## VIT_03s0017g01350 – 40S ribosomal protein S6, Vitis vinifera

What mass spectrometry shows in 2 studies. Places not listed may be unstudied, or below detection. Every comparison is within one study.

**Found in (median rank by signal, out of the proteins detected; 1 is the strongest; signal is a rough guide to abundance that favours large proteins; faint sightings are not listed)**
- leaf petiole (Vitis vinifera with Grapevine red blotch virus)  rank 260 of 4000 (1 study)
- leaf petiole  rank 320 of 3900 (1 study)
- berry skin  rank 450 of 1000 (1 study)
- berry skin (Vitis vinifera with Vitis berlandieri with Vitis riparia)  rank 520 of 1000 (1 study)
- leaf (Vitis vinifera with Grapevine red blotch virus)  rank 960 of 3000 (1 study)
- leaf  rank 1100 of 2900 (1 study)
- young leaf (Vitis vinifera with Grapevine red blotch virus)  rank 1100 of 2400 (1 study)
- young leaf  rank 1400 of 2400 (1 study)